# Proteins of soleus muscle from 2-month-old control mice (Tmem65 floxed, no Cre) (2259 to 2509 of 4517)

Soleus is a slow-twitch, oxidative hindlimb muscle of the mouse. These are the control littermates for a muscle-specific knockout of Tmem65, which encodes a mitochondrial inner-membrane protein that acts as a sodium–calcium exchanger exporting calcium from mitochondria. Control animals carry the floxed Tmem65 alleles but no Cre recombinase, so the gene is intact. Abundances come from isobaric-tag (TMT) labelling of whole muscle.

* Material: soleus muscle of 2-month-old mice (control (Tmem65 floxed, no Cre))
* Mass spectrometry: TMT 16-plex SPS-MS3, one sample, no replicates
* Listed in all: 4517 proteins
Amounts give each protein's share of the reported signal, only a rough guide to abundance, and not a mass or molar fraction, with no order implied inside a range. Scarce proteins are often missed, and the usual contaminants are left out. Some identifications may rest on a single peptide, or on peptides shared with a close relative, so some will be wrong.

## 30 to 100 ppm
Tyrosine-protein kinase ABL1 (Abl1); ATP-citrate synthase (Acly); Acyl-coenzyme A thioesterase 9, mitochondrial (Acot9); Fatty acid CoA ligase Acsl3 (Acsl3); Actin-like protein 6A (Actl6a); Actin-like protein 6B (Actl6b); Adenylate cyclase type 6 (Adcy6); AP-3 complex subunit delta-1 (Ap3d1); Apolipoprotein B-100 (Apob); DCC-interacting protein 13-beta (Appl2); Atlastin-2 (Atl2); Plasma membrane calcium-transporting ATPase 4 (Atp2b4); V-type proton ATPase subunit H (Atp6v1h); C2 domain-containing protein 3 (C2cd3); CASP8-associated protein 2 (Casp8ap2); Cyclin-T1 (Ccnt1); Cholinephosphotransferase 1 (Chpt1); Putative lipid scramblase CLPTM1 (Clptm1); UMP-CMP kinase 2, mitochondrial (Cmpk2); Calponin-2 (Cnn2); Cytochrome c oxidase assembly factor 3 homolog, mitochondrial (Coa3); Collagen alpha-1(IX) chain (Col9a1); Cytochrome c oxidase assembly protein COX19 (Cox19); Cytochrome c oxidase subunit 7A2-like, mitochondrial (Cox7a2l); Chondroitin sulfate proteoglycan 4 (Cspg4); EF-hand domain-containing protein D2 (Efhd2); Zinc phosphodiesterase ELAC protein 2 (Elac2); Ferredoxin-2, mitochondrial (Fdx2); Dimethylaniline monooxygenase [N-oxide-forming] 2 (Fmo2).
Galactokinase (Galk1); GRB10-interacting GYF protein 2 (Gigyf2); Uncharacterized protein C5orf46 homolog (Gm94); Golgi reassembly-stacking protein 2 (Gorasp2); Interferon-induced very large GTPase 1 (Gvin1); Probable E3 ubiquitin-protein ligase HERC4 (Herc4); Interferon regulatory factor 3 (Irf3); Isochorismatase domain-containing protein 1 (Isoc1); Integrin beta-1-binding protein 2 (Itgb1bp2); Voltage-gated delayed rectifier potassium channel KCNH1 (Kcnh1); Plastin-2 (Lcp1); Protein LTV1 homolog (Ltv1); Microtubule-associated protein 1A (Map1a); Microfibrillar-associated protein 5 (Mfap5); Vacuolar fusion protein MON1 homolog A (Mon1a); Small ribosomal subunit protein uS17m (Mrps17); Nuclear receptor corepressor 1 (Ncor1); Protein arginine methyltransferase NDUFAF7, mitochondrial (Ndufaf7); Peroxisomal coenzyme A diphosphatase NUDT7 (Nudt7); ADP-ribose pyrophosphatase, mitochondrial (Nudt9); Centriole and centriolar satellite protein OFD1 (Ofd1); Serine/threonine-protein kinase PAK 2 (Pak2); Protein mono-ADP-ribosyltransferase PARP3 (Parp3); Pleckstrin-2 (Plek2); Patatin-like phospholipase domain-containing protein 2 (Pnpla2); DNA-directed RNA polymerase III subunit RPC4 (Polr3d); Tyrosine-protein phosphatase non-receptor type 1 (Ptpn1); Ras-related protein Rab-5A (Rab5a); Geranylgeranyl transferase type-2 subunit beta (Rabggtb).
mRNA export factor (Rae1); Ran-binding protein 3 (Ranbp3); Probable RNA-binding protein 46 (Rbm46); Small ribosomal subunit protein eS28 (Rps28); Ribosomal protein S6 kinase beta-2 (Rps6kb2); RWD domain-containing protein 1 (Rwdd1); Relaxin receptor 1 (Rxfp1); Sodium channel protein type 10 subunit alpha (Scn10a); Sodium channel regulatory subunit beta-1 (Scn1b); Protein transport protein Sec16A (Sec16a); Translocation protein SEC63 homolog (Sec63); Serine protease inhibitor A3N (Serpina3n); SH3 domain-containing kinase-binding protein 1 (Sh3kbp1); Serine/threonine-protein kinase SIK3 (Sik3); NAD-dependent protein deacylase sirtuin-5, mitochondrial (Sirt5); Organic anion transporter 3 (Slc22a8); Sphingomyelin phosphodiesterase 2 (Smpd2); Alpha-synuclein (Snca); U1 small nuclear ribonucleoprotein A (Snrpa); Sex-determining region Y protein (Sry); Sarcospan (Sspn); Extracellular sulfatase Sulf-1 (Sulf1); Nesprin-2 (Syne2); Transport and Golgi organization 2 homolog (Tango2); Thrombomodulin (Thbd); Mitochondrial import inner membrane translocase subunit Tim29 (Timm29); Tubulointerstitial nephritis antigen-like (Tinagl1); Transmembrane emp24 domain-containing protein 10 (Tmed10); Transportin-2 (Tnpo2).
Testis-specific serine kinase substrate (Tsks); Ubiquitin-ribosomal protein eL40 fusion protein (Uba52); Ubiquitin-conjugating enzyme E2 H (Ube2h); YTH domain-containing family protein 1 (Ythdf1); Zona pellucida sperm-binding protein 2 (Zp2).

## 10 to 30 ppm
L-aminoadipate-semialdehyde dehydrogenase-phosphopantetheinyl transferase (Aasdhppt); Putative protein-lysine deacylase ABHD14B (Abhd14b); Malonate--CoA ligase ACSF3, mitochondrial (Acsf3); Alkaline phosphatase, tissue-nonspecific isozyme (Alpl); Angiopoietin-related protein 7 (Angptl7); Ankyrin repeat and LEM domain-containing protein 2 (Ankle2); Apolipoprotein A-II (Apoa2); ADP-ribosylation factor 5 (Arf5); Rho guanine nucleotide exchange factor 2 (Arhgef2); Ankyrin repeat and SOCS box protein 10 (Asb10); V-type proton ATPase subunit d 1 (Atp6v0d1); ATP synthase mitochondrial F1 complex assembly factor 2 (Atpaf2); Serine/threonine-protein kinase ATR (Atr); Lipid droplet-regulating VLDL assembly factor AUP1 (Aup1); Complement C1q and tumor necrosis factor-related protein 9 (C1qtnf9); Calcium/calmodulin-dependent protein kinase type 1 (Camk1); Histone-arginine methyltransferase CARM1 (Carm1); Coiled-coil and C2 domain-containing protein 1B (Cc2d1b); Cell cycle and apoptosis regulator protein 2 (Ccar2); Coiled-coil domain-containing protein 9 (Ccdc9); CMRF35-like molecule 9 (Cd300lg); Hematopoietic progenitor cell antigen CD34 (Cd34); CD44 antigen (Cd44); Leukocyte surface antigen CD47 (Cd47); CD99 antigen (Cd99); Sororin (Cdca5); Borealin (Cdca8); Cysteine dioxygenase type 1 (Cdo1).
Cardiac-enriched FHL2-interacting protein (CEFIP); Leukocyte cell-derived chemotaxin 1 (Cnmd); Protein canopy homolog 2 (Cnpy2); Collagen alpha-1(V) chain (Col5a1); Coatomer subunit epsilon (Cope); Catenin beta-1 (Ctnnb1); CTTNBP2 N-terminal-like protein (Cttnbp2nl); 25-hydroxyvitamin D-1 alpha hydroxylase, mitochondrial (Cyp27b1); Dynactin subunit 4 (Dctn4); Dynactin subunit 5 (Dctn5); Nucleolar RNA helicase 2 (Ddx21); Dehydrogenase/reductase SDR family member 7 (Dhrs7); ATP-dependent RNA helicase DHX15 (Dhx15); H/ACA ribonucleoprotein complex subunit DKC1 (Dkc1); Dipeptidase 1 (Dpep1); Dipeptidyl peptidase 9 (Dpp9); Developmentally-regulated GTP-binding protein 2 (Drg2); Extracellular matrix protein 1 (Ecm1); Emerin (Emd); Bis(5'-adenosyl)-triphosphatase enpp4 (Enpp4); EPM2A-interacting protein 1 (Epm2aip1); Epidermal growth factor receptor substrate 15-like 1 (Eps15l1); Fibroblast growth factor 1 (Fgf1); FH1/FH2 domain-containing protein 1 (Fhod1); Protein flightless-1 homolog (Flii); Protein farnesyltransferase/geranylgeranyltransferase type-1 subunit alpha (Fnta); FSD1-like protein (Fsd1l); H/ACA ribonucleoprotein complex subunit 1 (Gar1).
Gamma-glutamylcyclotransferase (Ggct); Glycerophosphocholine phosphodiesterase GPCPD1 (Gpcpd1); GREB1-like protein (Greb1l); Histone H1.3 (H1-3); Very-long-chain 3-oxoacyl-CoA reductase (Hsd17b12); Inactive hydroxysteroid dehydrogenase-like protein 1 (Hsdl1); Immunoglobulin-binding protein 1 (Igbp1); Inhibitor of carbonic anhydrase (Inhca); Iron-sulfur cluster assembly 2 homolog, mitochondrial (Isca2); Inositol 1,4,5-trisphosphate-gated calcium channel ITPR1 (Itpr1); Lysine-specific histone demethylase 1B (Kdm1b); KH domain-containing, RNA-binding, signal transduction-associated protein 1 (Khdrbs1); Latent-transforming growth factor beta-binding protein 4 (Ltbp4); Latexin (Lxn); m-AAA protease-interacting protein 1, mitochondrial (Maip1); MAM and LDL-receptor class A domain-containing protein 1 (Malrd1); Dual specificity mitogen-activated protein kinase kinase 2 (Map2k2); Mitogen-activated protein kinase kinase kinase kinase 5 (Map4k5); Mitogen-activated protein kinase 10 (Mapk10); E3 ubiquitin-protein ligase MARCHF5 (Marchf5); Ubiquitin carboxyl-terminal hydrolase MINDY-1 (Mindy1); E3 ubiquitin-protein ligase makorin-2 (Mkrn2); Muscular LMNA-interacting protein (Mlip); Large ribosomal subunit protein uL16m (Mrpl16); Large ribosomal subunit protein mL41 (Mrpl41); Large ribosomal subunit protein mL49 (Mrpl49); Small ribosomal subunit protein uS12m (Mrps12); Small ribosomal subunit protein bS21m (Mrps21).
Small ribosomal subunit protein bS6m (Mrps6); Ribosome-recycling factor, mitochondrial (Mrrf); NADH-ubiquinone oxidoreductase chain 3 (mt-Nd3); Bifunctional methylenetetrahydrofolate dehydrogenase/cyclohydrolase, mitochondrial (Mthfd2); Translation initiation factor IF-2, mitochondrial (Mtif2); Serine/threonine-protein kinase mTOR (Mtor); Murinoglobulin-2 (Mug2); Myeloid-associated differentiation marker (Myadm); Myosin light chain 4 (Myl4); N-alpha-acetyltransferase 25, NatB auxiliary subunit (Naa25); NADH dehydrogenase [ubiquinone] 1 alpha subcomplex subunit 1 (Ndufa1); NADH dehydrogenase [ubiquinone] flavoprotein 3, mitochondrial (Ndufv3); Peptide-N(4)-(N-acetyl-beta-glucosaminyl)asparagine amidase (Ngly1); Neurexin-1 (Nrxn1); FMR1-interacting protein NUFIP2 (Nufip2); Nuclear pore complex protein Nup54 (Nup54); Osteoclast-stimulating factor 1 (Ostf1); Deubiquitinase OTUD6B (Otud6b); Proton-activated chloride channel (Pacc1); Platelet-activating factor acetylhydrolase IB subunit alpha2 (Pafah1b2); Pterin-4-alpha-carbinolamine dehydratase 2 (Pcbd2); Procollagen C-endopeptidase enhancer 1 (Pcolce); Pyridoxal kinase (Pdxk); PHD finger protein 21B (Phf21b); Phytanoyl-CoA hydroxylase-interacting protein-like (Phyhipl); Protein phosphatase 1F (Ppm1f); Serine/threonine-protein phosphatase PP1-alpha catalytic subunit (Ppp1ca); Protein arginine N-methyltransferase 5 (Prmt5).
Pre-mRNA-processing factor 40 homolog A (Prpf40a); Phosphatidylglycerophosphatase and protein-tyrosine phosphatase 1 (Ptpmt1); Rab9 effector protein with kelch motifs (Rabepk); RNA-binding protein 14 (Rbm14); Protein RCC2 (Rcc2); Rab-interacting lysosomal protein (Rilp); Ribosomal L1 domain-containing protein 1 (Rsl1d1); Store-operated calcium entry-associated regulatory factor (Saraf); SR-related and CTD-associated factor 8 (Scaf8); Secretory carrier-associated membrane protein 2 (Scamp2); Secernin-2 (Scrn2); Stromal cell-derived factor 2 (Sdf2); Protein transport protein Sec23B (Sec23b); Mitochondrial glutamate carrier 1 (Slc25a22); ADP/ATP translocase 4 (Slc25a31); Choline transporter-like protein 2 (Slc44a2); U1 small nuclear ribonucleoprotein 70 kDa (Snrnp70); U2 small nuclear ribonucleoprotein A' (Snrpa1); Sorbitol dehydrogenase (Sord); Cytospin-B (Specc1); S1 RNA-binding domain-containing protein 1 (Srbd1); Synapse-associated protein 1 (Syap1); SUZ RNA-binding domain-containing (Szrd1); Tubulin-specific chaperone C (Tbcc); Transcription elongation factor, mitochondrial (Tefm); Dual specificity testis-specific protein kinase 2 (Tesk2); Mitochondrial import inner membrane translocase subunit Tim8 B (Timm8b); Transmembrane emp24 domain-containing protein 9 (Tmed9).
Transmembrane protein 121 (Tmem121); Thioredoxin-related transmembrane protein 4 (Tmx4); Activated CDC42 kinase 1 (Tnk2); Transportin-1 (Tnpo1); Tensin-2 (Tns2); DNA topoisomerase 1 (Top1); Tumor protein D52 (Tpd52); TPR and ankyrin repeat-containing protein 1 (Trank1); Splicing factor U2AF 65 kDa subunit (U2af2); Uveal autoantigen with coiled-coil domains and ankyrin repeats (Uaca); UDP-N-acetylhexosamine pyrophosphorylase-like protein 1 (Uap1l1); Putative mitochondrial transporter UCP3 (Ucp3); E3 UFM1-protein ligase 1 (Ufl1); Ubiquitin carboxyl-terminal hydrolase 43 (Usp43); Vasorin (Vasn); WD repeat-containing protein 18 (Wdr18); Serine/threonine-protein kinase WNK1 (Wnk1); Exportin-4 (Xpo4); Zinc finger protein 318 (Znf318).